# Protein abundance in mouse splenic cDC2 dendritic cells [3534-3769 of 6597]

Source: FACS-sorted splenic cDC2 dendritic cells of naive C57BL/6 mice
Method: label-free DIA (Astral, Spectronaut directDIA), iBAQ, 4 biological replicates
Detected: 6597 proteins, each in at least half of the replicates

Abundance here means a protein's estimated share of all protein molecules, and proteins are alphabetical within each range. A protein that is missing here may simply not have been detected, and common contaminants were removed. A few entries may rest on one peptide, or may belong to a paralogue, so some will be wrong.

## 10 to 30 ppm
Abcb1a – ATP-dependent translocase ABCB1 [P21447]
Acad10 – Acyl-CoA dehydrogenase family member 10 [Q8K370]
Acot11 – Acyl-coenzyme A thioesterase 11 [Q8VHQ9]
Acss2 – Acetyl-coenzyme A synthetase, cytoplasmic [Q9QXG4]
Actr5 – Actin-related protein 5 [Q80US4]
Actr8 – Actin-related protein 8 [Q8R2S9]
Adar – Double-stranded RNA-specific adenosine deaminase [Q99MU3]
Adck1 – AarF domain-containing protein kinase 1 [Q9D0L4]
Adgre1 – Adhesion G protein-coupled receptor E1 [Q61549]
Agpat4 – 1-acyl-sn-glycerol-3-phosphate acyltransferase delta [Q8K4X7]
Apoa1 – Apolipoprotein A-I [Q00623]
Arfgap1 – ADP-ribosylation factor GTPase-activating protein 1 [Q9EPJ9]
Armc6 – Armadillo repeat-containing protein 6 [Q8BNU0]
Atg12 – Ubiquitin-like protein ATG12 [Q9CQY1]
Atp6ap2 – Renin receptor [Q9CYN9]
Atpaf2 – ATP synthase mitochondrial F1 complex assembly factor 2 [Q91YY4]
Banf1 – Barrier-to-autointegration factor [O54962]
Bckdha – 2-oxoisovalerate dehydrogenase subunit alpha, mitochondrial [P50136]
Bloc1s2 – Biogenesis of lysosome-related organelles complex 1 subunit 2 [Q9CWG9]
Brd9 – Bromodomain-containing protein 9 [Q3UQU0]
C1qb – Complement C1q subcomponent subunit B [P14106]
Cadm3 – Cell adhesion molecule 3 [Q99N28]
Casp2 – Caspase-2 [P29594]
Cblb – E3 ubiquitin-protein ligase CBL-B [Q3TTA7]
Cbr2 – Carbonyl reductase [NADPH] 2 [P08074]
Ccdc6 – Coiled-coil domain-containing protein 6 [D3YZP9]
Cd200 – OX-2 membrane glycoprotein [O54901]
Cd63 – CD63 antigen [P41731]
Cdc123 – Translation initiation factor eIF2 assembly protein [Q8CII2]
Cdk19 – Cyclin-dependent kinase 19 [Q8BWD8]
Cep170 – Centrosomal protein of 170 kDa [Q6A065]
Ces1d – Carboxylesterase 1D [Q8VCT4]
Churc1 – Protein Churchill [Q6DG52]
Ciao2a – Cytosolic iron-sulfur assembly component 2A [Q9DCL2]
Cln5 – Bis(monoacylglycero)phosphate synthase CLN5 [Q3UMW8]
Cmc2 – COX assembly mitochondrial protein 2 homolog [Q8K199]
Cmss1 – Protein CMSS1 [Q9CZT6]
Cnot7 – CCR4-NOT transcription complex subunit 7 [Q60809]
Cog2 – Conserved oligomeric Golgi complex subunit 2 [Q921L5]
Cog6 – Conserved oligomeric Golgi complex subunit 6 [Q8R3I3]
Coq5 – 2-methoxy-6-polyprenyl-1,4-benzoquinol methylase, mitochondrial [Q9CXI0]
Crebbp – Histone lysine acetyltransferase CREBBP [P45481]
Csnk1g3 – Casein kinase I isoform gamma-3 [Q8C4X2]
Ctnnd1 – Catenin delta-1 [P30999]
Cuta – Protein CutA [Q9CQ89]
Cyb5r4 – Cytochrome b5 reductase 4 [Q3TDX8]
Dapk3 – Death-associated protein kinase 3 [O54784]
Dars2 – Aspartate--tRNA ligase, mitochondrial [Q8BIP0]
Dennd1c – DENN domain-containing protein 1C [Q8CFK6]
Dgkz – Diacylglycerol kinase zeta [Q80UP3]
Dhx36 – ATP-dependent DNA/RNA helicase DHX36 [Q8VHK9]
Diablo – Diablo IAP-binding mitochondrial protein [Q9JIQ3]
Dlg1 – Disks large homolog 1 [Q811D0]
Dnajc17 – DnaJ homolog subfamily C member 17 [Q91WT4]
Dnajc5 – DnaJ homolog subfamily C member 5 [P60904]
Ecsit – Evolutionarily conserved signaling intermediate in Toll pathway, mitochondrial [Q9QZH6]
Eef1akmt2 – EEF1A lysine methyltransferase 2 [Q9D853]
Efl1 – Elongation factor-like GTPase 1 [Q8C0D5]
Ehmt2 – Histone-lysine N-methyltransferase EHMT2 [Q9Z148]
Ei24 – Etoposide-induced protein 2.4 [Q61070]
Eif4e2 – Eukaryotic translation initiation factor 4E type 2 [Q8BMB3]
Eno2 – Gamma-enolase [P17183]
Eya3 – Protein phosphatase EYA3 [P97480]
Fam91a1 – Protein FAM91A1 [Q3UVG3]
Fcgrt – IgG receptor FcRn large subunit p51 [Q61559]
Fnbp4 – Formin-binding protein 4 [Q6ZQ03]
Gid8 – Glucose-induced degradation protein 8 homolog [Q9D7M1]
Gins4 – DNA replication complex GINS protein SLD5 [Q99LZ3]
Git1 – ARF GTPase-activating protein GIT1 [Q68FF6]
Gmeb2 – Glucocorticoid modulatory element-binding protein 2 [P58929]
Golga7 – Golgin subfamily A member 7 [Q91W53]
Gpn1 – GPN-loop GTPase 1 [Q8VCE2]
Gtf3c4 – General transcription factor 3C polypeptide 4 [Q8BMQ2]
Heatr5b – HEAT repeat-containing protein 5B [Q8C547]
Hmgn1 – Non-histone chromosomal protein HMG-14 [P18608]
Hpgd – 15-hydroxyprostaglandin dehydrogenase [NAD(+)] [Q8VCC1]
Hps3 – BLOC-2 complex member HPS3 [Q91VB4]
Hpx – Hemopexin [Q91X72]
Hspa13 – Heat shock 70 kDa protein 13 [Q8BM72]
Htt – Huntingtin [P42859]
Ifit1 – Antiviral innate immune response effector IFIT1 [Q64282]
Igsf6 – Immunoglobulin superfamily member 6 [P0C6B7]
Iigp1 – Interferon-inducible GTPase 1 [Q9QZ85]
Inf2 – Inverted formin-2 [Q0GNC1]
Ing1 – Inhibitor of growth protein 1 [Q9QXV3]
Inpp4a – Inositol polyphosphate-4-phosphatase type I A [Q9EPW0]
Inpp5f – Phosphatidylinositide phosphatase SAC2 [Q8CDA1]
Ints14 – Integrator complex subunit 14 [Q8R3P6]
Ints5 – Integrator complex subunit 5 [Q8CHT3]
Itga6 – Integrin alpha-6 [Q61739]
Jtb – Protein JTB [O88824]
Junb – Transcription factor JunB [P09450]
Kdelr1 – ER lumen protein-retaining receptor 1 [Q99JH8]
Kdm2a – Lysine-specific demethylase 2A [P59997]
Kmt5c – Histone-lysine N-methyltransferase KMT5C [Q6Q783]
Kpna6 – Importin subunit alpha-7 [O35345]
Leng1 – Leukocyte receptor cluster member 1 homolog [Q9DB98]
Lrp1 – Prolow-density lipoprotein receptor-related protein 1 [Q91ZX7]
Lrrc8c – Volume-regulated anion channel subunit LRRC8C [Q8R502]
Lrrk1 – Leucine-rich repeat serine/threonine-protein kinase 1 [Q3UHC2]
LRWD1 – Leucine-rich repeat and WD repeat-containing protein 1 [Q8BUI3]
Lsg1 – Large subunit GTPase 1 homolog [Q3UM18]
Man2b2 – Epididymis-specific alpha-mannosidase [O54782]
Manba – Beta-mannosidase [Q8K2I4]
Mcemp1 – Mast cell-expressed membrane protein 1 [Q9D8U6]
Mdc1 – Mediator of DNA damage checkpoint protein 1 [Q5PSV9]
Med15 – Mediator of RNA polymerase II transcription subunit 15 [Q924H2]
Mef2a – Myocyte-specific enhancer factor 2A [Q60929]
Mettl26 – Methyltransferase-like 26 [Q9DCS2]
Mff – Mitochondrial fission factor [Q6PCP5]
Mia2 – Melanoma inhibitory activity protein 2 [Q91ZV0]
Mia3 – Transport and Golgi organization protein 1 homolog [Q8BI84]
Mlf2 – Myeloid leukemia factor 2 [Q99KX1]
Morf4l2 – Mortality factor 4-like protein 2 [Q9R0Q4]
Mov10 – Putative helicase MOV-10 [P23249]
Mrpl10 – Large ribosomal subunit protein uL10m [Q3TBW2]
Mrpl14 – Large ribosomal subunit protein uL14m [Q9D1I6]
Mrpl54 – Large ribosomal subunit protein mL54 [Q9CPW3]
Mrps11 – Small ribosomal subunit protein uS11m [Q9DCA2]
Mtor – Serine/threonine-protein kinase mTOR [Q9JLN9]
Mtr – Methionine synthase [A6H5Y3]
Mtx2 – Metaxin-2 [O88441]
Mycbp – c-Myc-binding protein [Q9EQS3]
Naa20 – N-alpha-acetyltransferase 20 [P61600]
Naa25 – N-alpha-acetyltransferase 25, NatB auxiliary subunit [Q8BWZ3]
Nacc1 – Nucleus accumbens-associated protein 1 [Q7TSZ8]
Nav1 – Neuron navigator 1 [Q8CH77]
Nfkbia – NF-kappa-B inhibitor alpha [Q9Z1E3]
Nisch – Nischarin [Q80TM9]
Nle1 – Notchless protein homolog 1 [Q8VEJ4]
Noc3l – Nucleolar complex protein 3 homolog [Q8VI84]
Nol11 – Nucleolar protein 11 [Q8BJW5]
Nol6 – Nucleolar protein 6 [Q8R5K4]
Nop14 – Nucleolar protein 14 [Q8R3N1]
Nudt9 – ADP-ribose pyrophosphatase, mitochondrial [Q8BVU5]
Nutf2 – Nuclear transport factor 2 [P61971]
Otud6b – Deubiquitinase OTUD6B [Q8K2H2]
P01680 – Ig kappa chain V-IV region S107B
P84750 – Ig kappa chain V region Mem5
Parl – Presenilin-associated rhomboid-like protein, mitochondrial [Q5XJY4]
Pars2 – Probable proline--tRNA ligase, mitochondrial [Q8CFI5]
Pdcl – Phosducin-like protein [Q9DBX2]
Pdp1 – [Pyruvate dehydrogenase [acetyl-transferring]]-phosphatase 1, mitochondrial [Q3UV70]
Pdzd8 – PDZ domain-containing protein 8 [B9EJ80]
Phf14 – PHD finger protein 14 [Q9D4H9]
Phf23 – PHD finger protein 23 [Q8BSN5]
Plekha1 – Pleckstrin homology domain-containing family A member 1 [Q8BUL6]
Plekho1 – Pleckstrin homology domain-containing family O member 1 [Q9JIY0]
Pofut2 – GDP-fucose protein O-fucosyltransferase 2 [Q8VHI3]
Polr2i – DNA-directed RNA polymerase II subunit RPB9 [P60898]
Polr3f – DNA-directed RNA polymerase III subunit RPC6 [Q921X6]
Ppp1r12c – Protein phosphatase 1 regulatory subunit 12C [Q3UMT1]
Pptc7 – Protein phosphatase PTC7 homolog [Q6NVE9]
Prrc2a – Protein PRRC2A [Q7TSC1]
Ptcd3 – Small ribosomal subunit protein mS39 [Q14C51]
Ptprcap – Protein tyrosine phosphatase receptor type C-associated protein [Q64697]
Pum1 – Pumilio homolog 1 [Q80U78]
Q8C5K5 – Uncharacterized protein CXorf38 homolog
Rab33b – Ras-related protein Rab-33B [O35963]
Ranbp10 – Ran-binding protein 10 [Q6VN19]
Rasa1 – E9RAS p21 protein activator 1 [E9PYG6]
Rbmx2 – RNA-binding motif protein, X-linked 2 [Q8R0F5]
Reg1 – Lithostathine-1 [P43137]
Retnlg – Resistin-like gamma [Q8K426]
Rfxap – Regulatory factor X-associated protein [Q8VCG9]
Rmc1 – Regulator of MON1-CCZ1 complex [Q8VC42]
Rpap3 – RNA polymerase II-associated protein 3 [Q9D706]
Rplp1 – Large ribosomal subunit protein P1 [P47955]
Rpp40 – Ribonuclease P protein subunit p40 [Q8R1F9]
Rprd2 – Regulation of nuclear pre-mRNA domain-containing protein 2 [Q6NXI6]
Rpusd4 – Pseudouridylate synthase RPUSD4, mitochondrial [Q9CWX4]
Rrm2 – Ribonucleoside-diphosphate reductase subunit M2 [P11157]
Rrp8 – Ribosomal RNA-processing protein 8 [Q9DB85]
Rsbn1 – Lysine-specific demethylase 9 [Q80T69]
Rsf1 – E9Remodeling and spacing factor 1 [E9PWW9]
Rwdd4 – RWD domain-containing protein 4 [Q9CPR1]
Rybp – RING1 and YY1-binding protein [Q8CCI5]
Senp7 – Sentrin-specific protease 7 [Q8BUH8]
Sike1 – Suppressor of IKBKE 1 [Q9CPR7]
Skic3 – Superkiller complex protein 3 [F8VPK0]
Slain2 – SLAIN motif-containing protein 2 [Q8CI08]
Slc12a2 – Solute carrier family 12 member 2 [P55012]
Slc25a51 – Mitochondrial nicotinamide adenine dinucleotide transporter SLC25A51 [Q5HZI9]
Slc27a4 – Long-chain fatty acid transport protein 4 [Q91VE0]
Slc33a1 – Acetyl-coenzyme A transporter 1 [Q99J27]
Slu7 – Pre-mRNA-splicing factor SLU7 [Q8BHJ9]
Smarcal1 – SWI/SNF-related matrix-associated actin-dependent regulator of chromatin subfamily A-like protein 1 [Q8BJL0]
Smc6 – Structural maintenance of chromosomes protein 6 [Q924W5]
Smpdl3a – Cyclic GMP-AMP phosphodiesterase SMPDL3A [P70158]
Snx30 – Sorting nexin-30 [Q8CE50]
Stx16 – Syntaxin-16 [Q8BVI5]
Suz12 – Polycomb protein Suz12 [Q80U70]
Sycn – Syncollin [Q8VCK7]
Tada1 – Transcriptional adapter 1 [Q99LM9]
Taf11 – Transcription initiation factor TFIID subunit 11 [Q99JX1]
Taf6l – TAF6-like RNA polymerase II p300/CBP-associated factor-associated factor 65 kDa subunit 6L [Q8R2K4]
Tax1bp1 – Tax1-binding protein 1 homolog [Q3UKC1]
Tbc1d10a – TBC1 domain family member 10A [P58802]
Tbc1d8 – TBC1 domain family member 8 [Q9Z1A9]
Tbck – TBC domain-containing protein kinase-like protein [Q8BM85]
Tgfb1 – Transforming growth factor beta-1 proprotein [P04202]
Thtpa – Thiamine-triphosphatase [Q8JZL3]
Timm23 – Mitochondrial import inner membrane translocase subunit Tim23 [Q9WTQ8]
Tmem168 – Transmembrane protein 168 [Q91VX9]
Tmem209 – Transmembrane protein 209 [Q8BRG8]
Tmem65 – Transmembrane protein 65 [Q4VAE3]
Tomm22 – Mitochondrial import receptor subunit TOM22 homolog [Q9CPQ3]
Trmt1l – tRNA (guanine(27)-N(2))-dimethyltransferase [A2RSY6]
Ttc1 – Tetratricopeptide repeat protein 1 [Q91Z38]
Tuba1c – Tubulin alpha-1C chain [P68373]
Tubb3 – Tubulin beta-3 chain [Q9ERD7]
Ube2a – Ubiquitin-conjugating enzyme E2 A [Q9Z255]
Ube2j1 – Ubiquitin-conjugating enzyme E2 J1 [Q9JJZ4]
Ube4a – Ubiquitin conjugation factor E4 A [E9Q735]
Ubr5 – E3 ubiquitin-protein ligase UBR5 [Q80TP3]
Ubr7 – Putative E3 ubiquitin-protein ligase UBR7 [Q8BU04]
Unc45a – Protein unc-45 homolog A [Q99KD5]
Upf2 – Regulator of nonsense transcripts 2 [A2AT37]
Usp24 – Ubiquitin carboxyl-terminal hydrolase 24 [B1AY13]
Utp4 – U3 small nucleolar RNA-associated protein 4 homolog [Q8R2N2]
Vps50 – Syndetin [Q8CI71]
Vps52 – Vacuolar protein sorting-associated protein 52 homolog [Q8C754]
Wars2 – Tryptophan--tRNA ligase, mitochondrial [Q9CYK1]
Wdfy1 – WD repeat and FYVE domain-containing protein 1 [E9Q4P1]
Wdr4 – tRNA (guanine-N(7)-)-methyltransferase non-catalytic subunit WDR4 [Q9EP82]
Wdr75 – WD repeat-containing protein 75 [Q3U821]
Wdr89 – WD repeat-containing protein 89 [Q9D0R9]
Wrnip1 – ATPase WRNIP1 [Q91XU0]
Xaf1 – XIAP-associated factor 1 [Q5NBU8]
Xpc – DNA repair protein complementing XP-C cells homolog [P51612]
Xpo4 – Exportin-4 [Q9ESJ0]
Yeats4 – YEATS domain-containing protein 4 [Q9CR11]
Zdhhc13 – Palmitoyltransferase ZDHHC13 [Q9CWU2]
Znf148 – Zinc finger protein 148 [Q61624]
Znf787 – Zinc finger protein 787 [Q8BIF9]
Zw10 – Centromere/kinetochore protein zw10 homolog [O54692]